== Unc45a, Protein unc-45 homolog A, Rattus norvegicus ==

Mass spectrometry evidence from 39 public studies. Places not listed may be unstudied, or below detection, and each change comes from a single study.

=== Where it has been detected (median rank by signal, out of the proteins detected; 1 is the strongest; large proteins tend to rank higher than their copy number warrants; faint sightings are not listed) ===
- INS-1 832/13 cells; no. 720 of 3200 (1 study)
- heart primordium; no. 1100 of 7200 (1 study)
- neurointermediate lobe of pituitary; no. 1200 of 7400 (2 studies, 540 to 1800)
- prostate; no. 1100 of 3900 (1 study)
- INS-1E cells; no. 1600 of 6300 (2 studies, 1300 to 1900)
- primitive heart tube; no. 1800 of 7100 (1 study)
- PC12 cells; no. 1100 of 2900 (2 studies, 750 to 1500)
- lateral septum; no. 1400 of 3800 (1 study)
- liver; no. 1600 of 4300 (4 studies, 920 to 2400)
- INS-1 cells; no. 1900 of 5000 (1 study)
- astrocytes; no. 1700 of 3700 (1 study)
- spinal cord; no. 2200 of 6200 (3 studies, 1400 to 4000)
- NR8383 cells; no. 2300 of 6000 (1 study)
- lung; no. 2200 of 5100 (3 studies, 1800 to 2200)
- cultured neuronal cells; no. 2600 of 6300 (1 study)
- cardiac fibroblasts; no. 1800 of 2800 (1 study)
- kidney; no. 3100 of 7300 (3 studies, 2900 to 3500)
- thymus; no. 2300 of 3800 (1 study)
- bone marrow mesenchymal stromal cells; no. 3400 of 7300 (1 study)
- R28 cells; no. 2700 of 4200 (1 study)
- hippocampus; no. 3700 of 8000 (3 studies, 2900 to 4600)
- testis; no. 3200 of 5600 (1 study)
- glomerulus; no. 3400 of 6200 (1 study)
- heart; no. 3700 of 6700 (1 study)
- frontal cortex; no. 3900 of 6700 (1 study)
- kidney tubules; no. 3700 of 5900 (1 study)
- trigeminal ganglion; no. 3400 of 4800 (1 study)
- cardiomyocytes; no. 3600 of 5500 (1 study)

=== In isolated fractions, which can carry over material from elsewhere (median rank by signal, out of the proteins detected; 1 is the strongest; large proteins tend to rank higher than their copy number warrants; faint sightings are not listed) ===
- INS-1E cells, cytoplasm; no. 910 of 6800 (1 study)

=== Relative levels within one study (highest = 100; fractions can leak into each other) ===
- fractions of INS-1E cells: cytoplasm 100, whole 32, nucleus 14, membranes 4

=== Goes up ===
- Tbx18 transduction vs GFP transduction, in neonatal rat ventricular myocytes in culture: 1.8-fold (n=5)

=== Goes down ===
- 7-day myotubes vs undifferentiated myoblasts, in membrane-enriched fraction of rat L6 myoblast cell line differentiated into myotubes: 1.4-fold (n=3)

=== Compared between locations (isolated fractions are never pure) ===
- cardiac fibroblasts vs cardiomyocytes, in Rattus norvegicus: 2.5-fold higher (n=3)
- cytoplasm vs total lysate, in Rattus norvegicus INS-1E cells: 2.4-fold higher (n=3)
- membrane fraction vs total lysate, in Rattus norvegicus INS-1E cells: 9.5-fold lower (n=3)
- nucleus vs total lysate, in Rattus norvegicus INS-1E cells: 2.4-fold lower (n=3)